Cer 18:2;O2/15:0

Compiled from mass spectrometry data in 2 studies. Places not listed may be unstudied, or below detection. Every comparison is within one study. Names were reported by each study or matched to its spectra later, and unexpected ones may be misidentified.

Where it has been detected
blood plasma (Homo sapiens)	1 study
subcutaneous adipose tissue (Homo sapiens)	1 study
visceral adipose tissue (Homo sapiens)	1 study

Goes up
obese vs lean, subcutaneous depot, in subcutaneous white adipose tissue pools from humans: 3.4× (n=3)
obese vs lean, visceral depot, in visceral white adipose tissue pools from humans: 4.9× (n=3)